Diclofenac versus vehicle in human HepG2 hepatoma cells

HepG2 hepatoma cells were treated with diclofenac (DCF) for 6 h and compared with cells given the DMSO vehicle. Diclofenac is a non-steroidal anti-inflammatory drug that inhibits cyclooxygenases and can injure the liver through reactive metabolites and mitochondrial stress.

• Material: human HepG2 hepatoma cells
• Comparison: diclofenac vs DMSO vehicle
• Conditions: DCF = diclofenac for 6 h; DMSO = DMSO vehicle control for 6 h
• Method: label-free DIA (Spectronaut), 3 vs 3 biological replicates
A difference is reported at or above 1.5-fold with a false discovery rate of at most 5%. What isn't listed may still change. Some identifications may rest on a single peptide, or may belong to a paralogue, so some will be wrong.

Of 7642 proteins tested, 29 were higher and 325 lower in “DCF” than in “DMSO”.

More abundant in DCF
gene,fold change,same direction in
GDF15,13x,3/3
TRIB3,11x,3/3
JUN,5.9x,3/3
CEBPB,5x,3/3
IFRD1,3.5x,3/3
MYC,3.5x,3/3
NFIL3,2.7x,3/3
RAC3,2.4x,3/3
SQSTM1,2.2x,3/3
NAGS,2.2x,3/3
GPCPD1,2.1x,3/3
SLC25A25,2x,3/3
STC2,2x,3/3
ZFP36L2,2x,3/3
H1-10,1.9x,3/3
ZFP36L1,1.9x,3/3
HMGCR,1.8x,3/3
ATF6,1.8x,3/3
TUBE1,1.8x,3/3
TUFT1,1.7x,3/3
SERPINE1,1.7x,3/3
CBX4,1.6x,3/3
MDM2,1.6x,3/3
PCK1,1.6x,3/3
RHOB,1.5x,3/3
TRIM27,1.5x,3/3

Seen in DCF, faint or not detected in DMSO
symbol,replicates detected
IER3,3/3
EGR1,3/3
DDIT4,3/3

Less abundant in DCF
gene,fold change,same direction in
CYBA,11x,3/3
USP18,8.6x,3/3
SLC25A46,7.5x,3/3
SLC35D2,7.3x,3/3
SARAF,5.5x,3/3
UBD,5.5x,3/3
COL2A1,5.1x,3/3
IFFO1,5.1x,3/3
BNIP3,5.1x,3/3
COL6A3,4.8x,3/3
MRFAP1,4.8x,3/3
MTMR4,4.5x,3/3
TXNIP,4.4x,3/3
ANKRD45,4.2x,3/3
PIK3R3,4.2x,2/2
SH3BP5L,4.1x,3/3
PARD6G,4x,3/3
LIME1,4x,3/3
TMEM59,3.8x,2/2
PTPRS,3.7x,3/3
AMER1,3.6x,2/2
ORM1,3.5x,3/3
COL9A3,3.4x,3/3
SLC35E1,3.3x,3/3
COCH,3.3x,3/3
FGFRL1,3.3x,3/3
ETV3,3.2x,3/3
MYRF,3.2x,3/3
PTTG1/PTTG2,3.1x,2/2
GRN,3.1x,3/3
PJA2,3.1x,3/3
SPPL2B,3x,3/3
SERPINI1,3x,3/3
APP,3x,3/3
TSPYL4,3x,3/3
DESI2,2.9x,3/3
FBXO5,2.9x,3/3
SMIM26,2.9x,3/3
SMLR1,2.9x,3/3
GPBP1,2.9x,3/3
SAPCD2,2.8x,3/3
SSX2IP,2.8x,3/3
OTUD5,2.8x,3/3
SNX10,2.8x,3/3
C15orf39,2.8x,3/3
CNK3/IPCEF1/CNKSR3,2.8x,3/3
CHCHD2,2.8x,3/3
C1orf115,2.7x,2/2
CAVIN1,2.7x,3/3
CPB2,2.7x,3/3
RABAC1,2.7x,3/3
CKS2,2.7x,3/3
FADS1,2.7x,3/3
DUSP6,2.7x,3/3
VIM,2.7x,2/2
SCD,2.7x,3/3
SVBP,2.6x,3/3
ELL2,2.6x,3/3
MED11,2.6x,3/3
ITM2B,2.6x,3/3
PET100,2.6x,3/3
PCLAF,2.6x,3/3
PTPRF,2.6x,3/3
LAPTM4A,2.6x,3/3
PLCXD1,2.6x,3/3
SFMBT1,2.5x,3/3
RNF181,2.5x,2/2
CIDEB,2.5x,3/3
TSPAN13,2.5x,3/3
GM2A,2.5x,3/3
BTRC,2.5x,3/3
DAGLA,2.5x,3/3
FBXO17,2.5x,3/3
LGR5,2.4x,3/3
ITGB3BP,2.4x,3/3
HEMK2,2.4x,3/3
SEZ6L2,2.4x,3/3
BOD1,2.4x,3/3
VMA21,2.4x,3/3
FN1,2.4x,3/3
VWA1,2.4x,3/3
DIAPH3,2.4x,3/3
RFX7,2.3x,3/3
PHYH,2.3x,3/3
KLHL42,2.3x,3/3
CDC6,2.3x,3/3
CREB3L3,2.3x,2/2
AZGP1,2.3x,3/3
SERPINA5,2.3x,3/3
OAS1,2.3x,3/3
CDKN1A,2.3x,3/3
PEDS1,2.3x,3/3
MAGI3,2.3x,3/3
ADIPOR1,2.3x,3/3
AP1S3,2.3x,2/2
SLC7A2,2.3x,3/3
SNX14,2.3x,3/3
BAK1,2.3x,3/3
PARP4,2.2x,3/3
FBLN1,2.2x,3/3
MATN3,2.2x,3/3
PCSK9,2.2x,3/3
POLE4,2.2x,3/3
UBE2C,2.2x,3/3
SMOC1,2.2x,3/3
GRK6,2.2x,3/3
EFNA1,2.2x,2/2
USP1,2.2x,3/3
ITM2C,2.1x,3/3
CNOT8,2.1x,3/3
SLC25A30,2.1x,3/3
CD7,2.1x,3/3
ANAPC11,2.1x,3/3
ATXN1L,2.1x,3/3
LZTS3,2.1x,3/3
BCL2L11,2.1x,3/3
RARRES2,2.1x,3/3
SERPINA4,2.1x,3/3
VHL,2.1x,3/3
CDC20,2.1x,3/3
ARHGAP19,2.1x,3/3
XRCC4,2.1x,3/3
CPTP,2.1x,3/3
BCL6,2.1x,3/3
LRMDA,2.1x,3/3
GNA12,2.1x,3/3
CDK4,2.1x,3/3
ZNF703,2.1x,3/3
HPN,2.1x,3/3
MAD2L1BP,2.1x,3/3
FGFR1,2.1x,3/3
IGDCC3,2.1x,3/3
SMIM10L1,2x,3/3
CDC25C,2x,3/3
ERBB3,2x,3/3
GJB1,2x,3/3
PHLPP1,2x,3/3
TRIM26,2x,3/3
KCTD5,2x,3/3
PRR11,2x,3/3
SERPINA6,2x,3/3
UBXN2A,2x,3/3
SERF2,2x,3/3
TYMS,2x,3/3
GATA6,2x,3/3
ENDOG,2x,3/3
CNPY4,2x,3/3
TAPT1,2x,3/3
TIMM8B,2x,3/3
TIMM8A,2x,3/3
PHLDA3,2x,3/3
TRIM41,2x,3/3
TRPC4AP,1.9x,3/3
TTC21B,1.9x,3/3
FASTK,1.9x,3/3
SDC4,1.9x,3/3
C3,1.9x,3/3
SERPINF1,1.9x,3/3
ZFYVE21,1.9x,3/3
TOR4A,1.9x,3/3
FLVCR2,1.9x,3/3
AGT,1.9x,3/3
GSTM4,1.9x,3/3
MDK,1.9x,3/3
ASF1B,1.9x,3/3
DCDC2,1.9x,3/3
PMM1,1.9x,3/3
TXNDC16,1.9x,3/3
TJAP1,1.9x,3/3
PSAP,1.9x,3/3
MMP15,1.9x,3/3
MPV17L2,1.9x,3/3
NTAQ1,1.8x,3/3
FGFR4,1.8x,3/3
TIMM10B,1.8x,3/3
BUB1,1.8x,3/3
FAM168A,1.8x,3/3
BRK1,1.8x,3/3
NCOA4,1.8x,3/3
PTOV1,1.8x,3/3
NUCB1,1.8x,3/3
CLU,1.8x,3/3
TNRC18,1.8x,3/3
PPIP5K1,1.8x,3/3
TSPYL1,1.8x,3/3
CARD10,1.8x,3/3
FADS2,1.8x,3/3
IGF2,1.8x,3/3
PROSER2,1.8x,3/3
PITX1,1.8x,3/3
KLB,1.8x,3/3
GGCX,1.8x,3/3
VASN,1.8x,3/3
ERF,1.8x,3/3
CENPN,1.8x,3/3
JAK1,1.8x,3/3
BPIFB2,1.8x,3/3
WEE1,1.8x,3/3
UBL5,1.8x,3/3
CHCHD1,1.8x,3/3
RBIS,1.8x,3/3
TRAF7,1.8x,3/3
TERF1,1.8x,3/3
GATAD1,1.8x,3/3
WRAP73,1.8x,3/3
RNF170,1.8x,3/3
CRTC2,1.8x,3/3
HHEX,1.7x,3/3
KLF3,1.7x,3/3
GPC3,1.7x,3/3
NEO1,1.7x,3/3
ACVR1B,1.7x,3/3
RIPK4,1.7x,3/3
TMEM126B,1.7x,3/3
SENP8,1.7x,3/3
TPRN,1.7x,3/3
GDAP2,1.7x,3/3
ARLN,1.7x,3/3
AXIN2,1.7x,3/3
CST3,1.7x,3/3
COL18A1,1.7x,3/3
TAX1BP1,1.7x,3/3
PDCD4,1.7x,3/3
PLEKHA1,1.7x,3/3
CCNB2,1.7x,3/3
PGC,1.7x,3/3
RELN,1.7x,3/3
HLA-C,1.7x,3/3
ETNK1,1.7x,3/3
SLC39A10,1.7x,3/3
HGSNAT,1.7x,3/3
DLK1,1.7x,3/3
MZT2A,1.7x,3/3
FAM83D,1.7x,3/3
SSR1,1.7x,3/3
GPC1,1.7x,3/3
COX6A1,1.7x,3/3
CASTOR2,1.7x,3/3
HSPG2,1.7x,3/3
PRNP,1.7x,3/3
SOX12,1.6x,3/3
FAM168B,1.6x,3/3
C19orf25,1.6x,3/3
TIMM17A,1.6x,3/3
FANCD2,1.6x,3/3
SOX6,1.6x,3/3
B4GALT5,1.6x,3/3
APLP2,1.6x,3/3
CYP51A1,1.6x,3/3
RRP36,1.6x,3/3
LGALS3BP,1.6x,3/3
BST2,1.6x,3/3
VMA12,1.6x,3/3
GHITM,1.6x,3/3
SNX17,1.6x,3/3
HLF,1.6x,3/3
FAM117B,1.6x,3/3
CHURC1,1.6x,3/3
SREBF2,1.6x,3/3
FRMD8,1.6x,3/3
ZBTB33,1.6x,3/3
CCN2,1.6x,3/3
LMF2,1.6x,3/3
SLCO4C1,1.6x,3/3
TFPI,1.6x,3/3
ALG10/ALG10B,1.6x,3/3
GLRX5,1.6x,3/3
MORF4L1,1.6x,3/3
TGFBR3,1.6x,3/3
TMBIM1,1.6x,3/3
LIPC,1.6x,3/3
AP3S2,1.6x,3/3
TTK,1.6x,3/3
STXBP4,1.6x,3/3
CEP85,1.6x,3/3
CERS1,1.6x,3/3
CHPT1,1.6x,3/3
SORL1,1.6x,3/3
NPNT,1.6x,3/3
CLCN2,1.6x,3/3
FAM76B,1.6x,3/3
KCT2,1.6x,3/3
APOE,1.6x,3/3
GTSE1,1.6x,3/3
OBSL1,1.6x,3/3
KCTD10,1.5x,3/3
MATK,1.5x,3/3
DNAJB6,1.5x,3/3
SLC39A4,1.5x,3/3
MRPL34,1.5x,3/3
PCGF5,1.5x,3/3
REEP3,1.5x,3/3
SNTA1,1.5x,3/3
FZD5,1.5x,3/3
DENND11,1.5x,3/3
TECPR2,1.5x,3/3
CASP2,1.5x,3/3
TMEM51,1.5x,3/3
SETX,1.5x,3/3
CTNNA1,1.5x,3/3
MRPS21,1.5x,3/3
MLF2,1.5x,3/3
TCEAL1,1.5x,3/3
MRPL14,1.5x,3/3
SULF2,1.5x,3/3
DMAC1,1.5x,3/3
AFF4,1.5x,3/3
SDF4,1.5x,3/3
TMEM30A,1.5x,3/3
PPP1R3E,1.5x,3/3
MIF,1.5x,3/3
HSPB1,1.5x,3/3
DSC2,1.5x,3/3
GINS2,1.5x,3/3
CCDC28A,1.5x,3/3
NUF2,1.5x,3/3
TRIM15,1.5x,3/3
HMBOX1,1.5x,3/3
NEK6,1.5x,3/3
RAD51,1.5x,3/3
GMNN,1.5x,3/3
SNRNP48,1.5x,3/3
DNASE2,1.5x,3/3
ZFAND3,1.5x,3/3
ZNF593,1.5x,3/3

Diclofenac raised stress-response proteins including TRIB3, DDIT4, ATF6, CEBPB and GDF15, a pattern typical of endoplasmic reticulum and amino-acid stress signalling. Thioredoxin-interacting protein (TXNIP) and the interferon-related protease USP18 fell several-fold.